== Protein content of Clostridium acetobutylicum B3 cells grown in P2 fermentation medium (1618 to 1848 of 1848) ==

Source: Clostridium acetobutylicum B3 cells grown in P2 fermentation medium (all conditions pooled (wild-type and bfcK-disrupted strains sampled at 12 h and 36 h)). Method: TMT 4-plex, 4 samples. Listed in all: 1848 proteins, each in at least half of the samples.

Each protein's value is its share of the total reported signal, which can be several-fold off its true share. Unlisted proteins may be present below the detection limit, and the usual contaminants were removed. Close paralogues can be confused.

Rank	Gene	Protein name	Amount (ppm)
1618	abf	3-oxoacyl-[acyl-carrier-protein] synthase 2	66
1619	potA	Spermidine/putrescine import ATP-binding protein PotA	66
1620	cdrC	Methyl methane sulfonate/mytomycin C/UV resistance protein, GSP18 (YCEE) B.subtilis ortholog, TerE family protein	66
1621	CA_C0298	Guanylate kinase	65
1622	brnQ	Branched-chain amino acid transport system carrier protein	65
1623	CA_C3040	CPSC/CAPB subfamily ATPase	65
1624	CA_C2779	Uncharacterized protein	64
1625	CA_C1273	DNA polymerase III subunit delta	64
1626	CA_C2676	Pseudouridine synthase	64
1627	CA_C1424	Zn-dependent hydrolase, glyoxylase II family	64
1628	CA_C0019	Transcriptional regulator, AcrR family	64
1629	CA_C1764	Predicted glutamine amidotransferase	64
1630	CA_C2144	Uncharacterized protein, YPFA B.subtilis ortholog	63
1631	CA_C3411	Homolog of plant auxin-responsive GH3-like protein	63
1632	CA_C0768	Transcriptional regulator, LysR family	63
1633	CA_C3086	Protein containing cell adhesion domain	62
1634	spoIID	Sporulation protein SpoIID	62
1635	CA_C1663	SASP H	62
1636	CA_C0424	Fructokinase	62
1637	CA_C1353	Phosphotransferase system IIC component, possibly N-acetylglucosamine-specific	61
1638	CA_C3416	Uncharacterized protein, homolog of YYBI B.subtilis fused to uncharacterized domain similar to A.thaliana (Gi:3292817 and 5002526)	61
1639	CA_C3007	ATPase component of MDR-type ABC transporter, two ATPase domains	61
1640	CA_C0965	1-acyl-sn-glycerol-3-phosphate acyltransferase	61
1641	recJ	SsDNA Exonuclease, RecJ	61
1642	CA_C0704	Sugar ABC transporter, permease protein	61
1643	gpsA	Glycerol-3-phosphate dehydrogenase [NAD(P)+]	61
1644	minC	Probable septum site-determining protein MinC	60
1645	CA_C0090	Xylanase/chitin deacetylase, NodB family	60
1646	CA_C2397	CSD domain-containing protein	60
1647	CA_C1950	HTH cro/C1-type domain-containing protein	60
1648	coaD	Phosphopantetheine adenylyltransferase	60
1649	CA_C1486	UPF0180 protein CA_C1486	59
1650	recQ	RecQ protein, superfamily II DNA helicase	59
1651	CA_C2786	Uncharacterized conserved protein, YQGV B.subtilis ortholog	59
1652	CA_C3711	Uncharacterized protein CA_C3711	59
1653	CA_C0845	Ferritin	59
1654	CA_C1701	Sensory histidine kinase (With HAMP and PAS domains)	59
1655	CA_C3504	Transcriptional regulator, AcrR family	58
1656	CA_C1776	HAD superfamily hydrolase	58
1657	CA_C2596	Rieske FeS-domain containing oxidoreductase	58
1658	CA_C1102	Predicted membrane protein	58
1659	CA_P0146	HypF homolog	58
1660	CA_C0438	Predicted metal-binding protein	57
1661	rpmD	Large ribosomal subunit protein uL30	57
1662	cbiT	Precorrin-6B methylase CbiT	57
1663	CA_C2836	Zn-binding lipoprotein related (Surface adhesin A), ADHS	56
1664	CA_C0252	Molybdate-binding protein	56
1665	CA_C1952	MnmG N-terminal domain-containing protein	56
1666	CA_C3461	Uncharacterized protein	56
1667	atpC	ATP synthase epsilon chain	56
1668	231	Amidase, germination specific (CwlC/cwlD B.subtilis ortholog)	56
1669	CA_C3022	Alpha/beta superfamily hydrolase	55
1670	CA_C0669	Fer2_BFD domain-containing protein	55
1671	recR	Recombination protein RecR	55
1672	CA_C0030	Lipoprotein	55
1673	mmgB	3-Hydroxyacyl-CoA dehydrogenase	55
1674	CA_C1671	Predicted ATPase related to the helicase subunit of the Holliday junction resolvase	55
1675	lacG	6-phospho-beta-galactosidase	55
1676	CA_C1954	DUF5067 domain-containing protein	54
1677	CA_C2035	Uncharacterized protein	54
1678	thiK	Hydroxyethylthiazole kinase ThiM/ThiK (FS)	54
1679	CA_C2443	Iron (III) ABC transporter, ATPase component	54
1680	CA_C0858	Phosphinothricin acetyltransferase	54
1681	CA_C3033	Uncharacterized protein containing conserved domain, related to YABE B.subtilis C-terminal domain	54
1682	CA_C2434	Membrane associatehistidine kinase with HAMP domain	53
1683	rsgA	Small ribosomal subunit biogenesis GTPase RsgA	53
1684	CA_C1518	ABC-type transport system, ATPase component	53
1685	ruvB	Holliday junction branch migration complex subunit RuvB	53
1686	CA_C1054	Arginase	53
1687	CA_C2246	Lysophospholipase L2 PLDB, hydrolase of alpha/beta superfamily	53
1688	CA_C1045	Predicted permease	53
1689	CA_C2293	Hypothetical secreted protein	52
1690	CA_C3209	Uncharacterized protein, YABP B.subtilis	51
1691	plsY	Glycerol-3-phosphate acyltransferase	51
1692	CA_C2911	Glycosyltransferase	51
1693	CA_C3395	Predicted membrane protein	51
1694	CA_C1048	Carbonic anhydrases/acetyltransferases, isoleucine patch superfamily	50
1695	CA_C0032	Transcriptional regulator TetR/AcrR family	50
1696	bioB	Biotin synthase	50
1697	CA_C2633	Uncharaterized conserved protein, YOME B.subtilis ortholog	50
1698	CA_C0691	Uncharacterized conserved protein, VanW of Enterococcus faecalis related	50
1699	CA_C2597	Uncharacterized protein	50
1700	CA_C2197	Aminoglycoside N(3)-acetyltransferase	49
1701	lyc	Autolytic lysozyme	49
1702	CA_C0445	Protein, containing LuxR family transcriptional regulator HTH domain	49
1703	CA_C3553	Transcriptional regulator (LacI family)	49
1704	bioD	ATP-dependent dethiobiotin synthetase BioD	49
1705	CA_C1472	Amino acid permease	48
1706	CA_C1860	Predicted flavodoxin oxidoreductase	48
1707	CA_C2937	2-dehydropantoate 2-reductase	48
1708	CA_C0705	Sugar ABC transporter, permease protein	48
1709	CA_C0396	3-hexulose-6-phosphate synthase (D-arabino-3-hexulose-6-phosphate formaldehyde lyase)	48
1710	sigE	RNA polymerase sigma-E factor	48
1711	CA_C1492	Uncharacterized protein, YhhW/pirin family	48
1712	CA_C1269	Cation transport ATPase	48
1713	CA_C0878	Amino acid ABC transporter permease component	48
1714	CA_C1460	PTS system, fructose(Mannose)-specific IID	48
1715	CA_C2776	TGFb_propeptide domain-containing protein	47
1716	CA_C0113	Transcriptional regulator of sugar metabolism	47
1717	CA_C3023	Uncharacterized protein	47
1718	CA_C0317	Sensory transduction histidine kinase	47
1719	CA_C1302	Predicted SAM-dependent methyltransferase	47
1720	CA_P0125	Uncharacterized protein	47
1721	CA_C1645	Ankyrin repeats containing protein	47
1722	CA_C1474	Proline/glycine betaine ABC transport system, periplasmic component	47
1723	CA_C2695	Diverged Metallo-dependent hydrolase(Zn) of DD-Peptidase family peptodoglycan-binding domain	46
1724	CA_C1437	Diverged AAA-family ATPase containing protein	45
1725	ade	Adenine deaminase	45
1726	CA_C1780	Nicotinate phosphoribosyltransferase	45
1727	CA_C0557	Predicted Zn-dependent protease with possible chaperone function	44
1728	cheD	Probable chemoreceptor glutamine deamidase CheD	44
1729	CA_C1858	MoxR-like ATPase	43
1730	CA_C2910	Spore coat protein cotS related	43
1731	SpoVAD	Stage V sporulation AD, SpoVAD	43
1732	alr1	Alanine racemase 1	43
1733	appF	Oligopeptide ABC transporter, ATP-binding protein	42
1734	CA_C1326	Uncharacterized protein homolog T.maritima (4980675)	42
1735	CA_P0154	Membrane protein	42
1736	CA_C3287	Predicted membrane protein	42
1737	CA_C1535	ABC transporter, ATPase component	41
1738	fliF	Flagellar M-ring protein	41
1739	CA_C0654	Sensory transduction histidine kinase	41
1740	fliW	Flagellar assembly factor FliW	41
1741	CA_C3380	Metallo-beta-lactamase superfamily hydrolase	41
1742	CA_C0362	Hemerythrin domain-containing protein	41
1743	CA_C1849	Predicted flavoprotein, YhiN family	41
1744	kdgR	KDG operon repressor (Gene kdgR), LacI family	40
1745	CA_C2968	Mannose-1-phosphate guanylyltransferase	40
1746	CA_C0524	Response regulator (CheY-like and HTH domains)	39
1747	CA_C2189	Carbamoylphosphate synthase large subunit, short form	39
1748	lolD	Lipoprotein-releasing system ATP-binding protein LolD	39
1749	agrA	Accessory gene regulator protein A	39
1750	CA_C1665	Predicted amidohydrolase	39
1751	xynb	Xylanase, glycosyl hydrolase family 10	38
1752	CA_C0850	Nitroreductase family protein	38
1753	CA_C1007	Predicted acetyltransferase	38
1754	CA_C3613	Lipoprotein	38
1755	sul	Dihydropteroate synthase	37
1756	queE	7-carboxy-7-deazaguanine synthase	37
1757	kdpE	KDP operon transcriptional regulatory protein KdpE (CheY-like receiver domain and HTH-type DNA-binding domain)	37
1758	CA_C1038	Predicted metal-binding membrane protein	37
1759	CA_C0751	Permease	37
1760	CA_C3725	Uncharacterized protein, homolog of Streptococcus pneumoniae (Gi:2109447)	36
1761	CA_C3088	NtrC family transcriptional regulator, ATPase domain fused to two PAS domains	36
1762	mbhs	Periplasmic hydrogenase small subunit, dehydrogenase	36
1763	CA_C3546	Highly conserved protein containing a domain related to cellulase catalitic domain and a thioredoxin domain	36
1764	CA_C2663	Protein containing cell-wall hydrolase domain	35
1765	CA_C0493	Uncharcterized small conserved protein, YhhG family	35
1766	CA_C2320	Predicted glycosyltransferase	35
1767	guaC	GMP reductase	35
1768	CA_C0528	ABC transporter, ATPase component (Two ATPase domains)	35
1769	gerKA	Spore germination protein gerKA	35
1770	CA_C1010	Predicted phosphohydrolase, Icc family	35
1771	CA_C1856	Ribonuclease HI	34
1772	CA_C2686	Possible maltodextrin glucosidase	34
1773	gpmA	2,3-bisphosphoglycerate-dependent phosphoglycerate mutase	34
1774	CA_C3270	Permease, predicted cation efflux pump	34
1775	rpsZ	Small ribosomal subunit protein uS14	33
1776	CA_C3687	Transcriptional regulator, AcrR family	33
1777	CA_C0441	Uncharacterized conserved membrane protein of SANA family	33
1778	CA_C0642	Conserved domain seen in the bacterial SpoT	32
1779	CA_C0954	Uncharacterized membrane protein	32
1780	CA_C2529	Predicted acetyltransferase	32
1781	nifHD	Nitrogen regulatory protein PII (Nitrogen fixation nifHD)	31
1782	ispD	2-C-methyl-D-erythritol 4-phosphate cytidylyltransferase	31
1783	CA_C2551	RNAse H family protein	31
1784	CA_C1725	16S rRNA (cytosine(967)-C(5))-methyltransferase	31
1785	flhF	Flagellar GTP-binding protein, FlhF	30
1786	CA_C0406	Predicted membrane protein, containing FHA domain	30
1787	CA_C1051	Uncharacterized conserved protein (Possible membrane)	29
1788	nadK	NAD kinase	29
1789	CA_C0759	Uncharacterized protein	29
1790	CA_C0760	Uncharacterized conserved protein, YTFE family, possibly metal-binding	29
1791	CA_C3623	Activator of 2-hydroxyglutaryl-CoA dehydratase (HSP70-class ATPase domain)	28
1792	CA_C2988	Uncharacterized conserved protein, YABE B.subtilis ortholog	27
1793	CA_P0054	Xylanase/chitin deacetylase family enzyme	26
1794	CA_C3311	TPR-repeat domain fused to glycosyltransferase	26
1795	CA_P0074	AprE-like beta-barrel domain-containing protein	26
1796	CA_C3619	Amino acid ABC transporter, permease component	25
1797	recG	ATP-dependent DNA helicase RecG	25
1798	CA_C1601	Methyl-accepting chemotaxis-like protein (Chemotaxis sensory transducer)	25
1799	CA_C3377	Xylanase/chitin deacetylase family enzyme	25
1800	CA_C0269	Uncharacterized membrane protein	24
1801	lacE	PTS system lactose-specific enzyme IIBC	24
1802	CA_C1559	Predicted transcriptional regulator	23
1803	CA_C2823	Phosphoribosyl-ATP pyrophosphohydrolase	23
1804	CA_C0641	Uncharacterized conserved protein	23
1805	CA_C2532	Protein containing ChW-repeats	23
1806	CA_C1688	Penicillin-binding protein	22
1807	CA_C0465	Predicted transcriptional regulator, dicA/hipB/ansR family	22
1808	CA_C0823	Predicted membrane protein	22
1809	cobD	Cobalamin biosynthesis protein CobD	21
1810	xseA	Exodeoxyribonuclease 7 large subunit	21
1811	moeA	Molybdopterin molybdenumtransferase	21
1812	CA_C1734	Uncharacterized, alkaline shock induced protein	20
1813	CA_C3415	ABC-type multidrug/protein/lipid transport system, ATPase component	20
1814	CA_C2444	Predicted metal-binding protein	20
1815	CA_C2244	HAD superfamily hydrolases, YKRA B.subtilis ortholog	20
1816	recF	DNA replication and repair protein RecF	19
1817	CA_C2432	Predicted permease	19
1818	SpoIIP	Stage II sporulation protein P	19
1819	CA_C2286	Uncharacterized protein, similar to protein from Clostridium histolyticum (GI:3892648)	19
1820	FliM	Flagellar switch protein FliM	19
1821	CA_C2932	ABC-type MDR transporter, ATPase component	18
1822	CA_C2188	Protein containing a domain related to multimeric flavodoxin WrbA family	18
1823	CA_C1009	Cell wall biogenesis enzyme (N-terminal domain related to N-Acetylmuramoyl-L-alanine amidase and C-terminal domain related to L-alanoyl-D-glutamate peptidase) peptodoglycan-binding domain	18
1824	hlyU	Transcriptional activator HLYU, HTH of ArsR family	17
1825	CA_C2462	Lipoprotein	17
1826	CA_P0026	Uncharacterized protein	17
1827	CA_C0905	Uncharacterized NAD(FAD)-dependent dehydrogenase	17
1828	CA_C0414	LXG domain-containing protein	17
1829	CA_C0719	Epoxide hydrolase, similar to eukaryotic	16
1830	CA_C3414	ABC-type multidrug/protein/lipid transport system, ATPase component	16
1831	CA_C0671	Ortholog yrbG, yetE, ykjA, ydfS, ydfR B.subtilis	15
1832	CA_C1616	Uncharacterized protein	14
1833	CA_C2487	Predicted acetyltransferase	14
1834	CA_C0672	Fision threonyl-tRNA synthetase (N-terminal part) and uridine kinase	13
1835	asrC	Anaerobic sulfite reduction protein C, reductase	13
1836	CA_C0339	ADP-ribosylglycohydrolase	12
1837	CA_C2178	Predicted CDP-4-keto-6-deoxy-D-glucose-3-dehydrase	10
1838	CA_C0952	DUF4829 domain-containing protein	9.5
1839	CA_C0599	Transcriptional regulator, GntR family	9.2
1840	CA_C0250	Methyl-accepting chemotaxis protein	9.1
1841	CA_C2838	Predicted nucleotide-binding protein, YjeE family	8.6
1842	CA_C0855	Predicted phosphatase	7.2
1843	CA_C3326	Amino acid ABC-type transporter, permease component	7.1
1844	CA_C1436	NACHT domain-containing protein	5.4
1845	CA_C1744	Predicted Zn-finger-like protein, possible nucleic acid binding	5.3
1846	msmE	ABC-type sugar transport system, periplasmic sugar-binding component	5.1
1847	CA_C3719	Uncharacterized predicted membrane protein, YYBS B.subtilis homolog	4.6
1848	CA_C0410	Uncharacterized small conserved protein, homolog of YUKE/YFJA	4.6